Title: PRKX cAMP-dependent protein kinase catalytic subunit PRKX in Homo sapiens [P51817]

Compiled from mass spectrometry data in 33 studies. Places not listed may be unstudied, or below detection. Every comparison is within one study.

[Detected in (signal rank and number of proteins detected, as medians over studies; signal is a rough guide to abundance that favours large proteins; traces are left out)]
  ovarian clear cell carcinoma cells | no. 2100 of 6100 (1 study)
  telencephalic organoids | no. 2200 of 5900 (1 study)
  Mast97 cells | no. 3100 of 8700 (1 study)
  MAST109 cells | no. 3500 of 8700 (1 study)
  KCNR cells | no. 3700 of 8700 (1 study)
  iPSC-derived neuronal cells | no. 3500 of 7600 (1 study)
  neurons | no. 3200 of 5800 (1 study)
  double-positive cells | no. 3400 of 5800 (1 study)
  induced pluripotent stem cells | no. 4200 of 8700 (2 studies, 3600 to 4800)
  induced neurons | no. 4200 of 8000 (2 studies, 2600 to 5900)
  endothelial colony forming cells | no. 4700 of 8300 (1 study)
  SH-SY5Y cells | no. 4900 of 9000 (2 studies, 3900 to 5900)
  medulloblastoma | no. 4900 of 8200 (1 study)
  medulloblastoma tumor | no. 5000 of 8300 (1 study)
  HAP1 cells | no. 5200 of 8600 (3 studies, 3800 to 5500)
  iPSC-derived neural cells | no. 5300 of 8300 (1 study)

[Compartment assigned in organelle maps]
  cytosol | NCI-H1568 cells

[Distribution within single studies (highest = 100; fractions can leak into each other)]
  HCC70 cells 100, HCC1569 cells 68, MCF7 cells 51, LCC2 cells 46, down to SK-BR-3 cells 20
  CAL-51 cells 100, MDA-MB-157 cells 58, SUM149PT cells 54, MCF7 cells 47, down to HCC1419 cells 13
  HCC2157 cells 100, HCC1599 cells 54, BT-549 cells 26, MDA-MB-468 cells 23, down to MDA-MB-453 cells 15
  LC4-1 cells 100, TALL-104 cells 76, NALL-1 cells 48, MOLT-16 cells 46, down to SUP-B15 cells 17

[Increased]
  cortical organoids (IDMA medium) vs undifferentiated iPSCs [10-week cortical organoids differentiated from human induced pluripotent stem cells vs human induced pluripotent stem cells (UCLiOO017-A-1 line)]: 1.6x (n=3)
  cortical organoids (BrainPhys medium) vs undifferentiated iPSCs [10-week cortical organoids differentiated from human induced pluripotent stem cells vs human induced pluripotent stem cells (UCLiOO017-A-1 line)]: 2x (n=3)
  Ngn2-induced neurons (18 days) vs hiPSCs [human hiPSC-derived Ngn2-induced neurons vs human hiPSCs]: 7.6x (n=2)
  day 2 vs day 0 of neuronal differentiation [H9 human embryonic stem cells differentiating into induced neurons by NGN2 induction]: 1.3x (n=2)
  day 4 vs day 0 of neuronal differentiation [H9 human embryonic stem cells differentiating into induced neurons by NGN2 induction]: 1.7x (n=2)
  day 6 vs day 0 of neuronal differentiation [H9 human embryonic stem cells differentiating into induced neurons by NGN2 induction]: 1.5x (n=2)
  day 8 vs day 0 of neuronal differentiation [H9 human embryonic stem cells differentiating into induced neurons by NGN2 induction]: 1.6x (n=2); this study has 3 more such comparisons
  ATG12 knockout vs wild type [human H9 embryonic stem cell-derived induced neurons at day 20 of differentiation]: 1.4x (n=4)
  iPSC 201B7 vs parental dermal fibroblasts [human induced pluripotent stem cells 201B7 vs human dermal fibroblasts HDF1388 in culture]: quantified only in iPSC (n=3)
  day 3 of neuronal differentiation vs undifferentiated iPSCs [human KOLF2.1J iPSCs differentiated into neurons in culture]: 1.7x (n=5)
  day 7 of neuronal differentiation vs undifferentiated iPSCs [human KOLF2.1J iPSCs differentiated into neurons in culture]: 3.6x (n=5)
  day 10 of neuronal differentiation vs undifferentiated iPSCs [human KOLF2.1J iPSCs differentiated into neurons in culture]: 4.2x (n=5)
  day 14 of neuronal differentiation vs undifferentiated iPSCs [human KOLF2.1J iPSCs differentiated into neurons in culture]: 3.7x (n=5); this study has 2 more such comparisons
  squamous cell carcinoma vs adenocarcinoma [early-stage non-small cell lung cancer tumours]: 1.4x (n=32)
  co-culture with neural progenitor cells vs spheroids alone [human MCF-7 breast cancer cells FACS-sorted from 3D spheroids]: 1.9x (n=4)
  palbociclib (7 days) vs DMSO, in serum-containing medium [human MDA-MB-231 breast cancer cells]: 1.6x (n=2)
  day 120 vs day 40 in hSYN1::dTomato+ neurons [hSYN1::dTomato-positive cells FACS-sorted from telencephalic organoids grown from human H9 dual reporter stem cells]: 1.5x (n=3)

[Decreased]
  EBV infection (2 days) vs uninfected [primary B cells isolated from human peripheral blood and cultured]: 1.3x (n=3)
  EBV infection (4 days) vs uninfected [primary B cells isolated from human peripheral blood and cultured]: 1.6x (n=3)
  ancestral SARS-CoV-2 (7 days) vs not infected [human Calu-3 lung adenocarcinoma cells]: 1.4x (n=3)
  alpha variant SARS-CoV-2 (7 days) vs not infected [human Calu-3 lung adenocarcinoma cells]: 1.5x (n=3)
  YKL-06-102 (24 h) vs DMSO [human MM.1S multiple myeloma cells]: 1.3x (n=2)
  10 µM TBBPA vs DMSO (8 days) [in vitro differentiated human SGBS adipocytes]: 2.7x (n=4)
  2% DMSO vs N2B27 medium without DMSO [human naive pluripotent stem cells differentiated in 2D culture toward trophectoderm]: 1.8x

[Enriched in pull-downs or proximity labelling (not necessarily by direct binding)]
  p62 pull-down vs IgG control, untreated cells [anti-p62 immunoprecipitates from human A549 cells vs IgG control immunoprecipitates from human A549 cells]: quantified only in p62 IP untreated (n=4)
  1 µM XO44 probe vs no probe (DMSO only) [XO44 probe pull-downs from human MV4-11 cells]: quantified only in Probe only (n=2)

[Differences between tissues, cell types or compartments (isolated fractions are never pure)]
  nucleus vs cytosol, resting cells [Homo sapiens CD4+ T cells]: 8.3x lower (n=3)
  membrane/organelle fraction vs cytosol, resting cells [Homo sapiens CD4+ T cells]: 2.9x lower (n=3)
  hSYN1::dTomato+ neurons vs SOX2::EGFP+ progenitors at day 120 [Homo sapiens]: 2.1x higher (n=3)

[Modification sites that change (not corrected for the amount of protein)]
  T203 phosphorylation (P51817): 10% serum (10 min) vs untreated [human ML-1 cells]: 16x lower (n=4)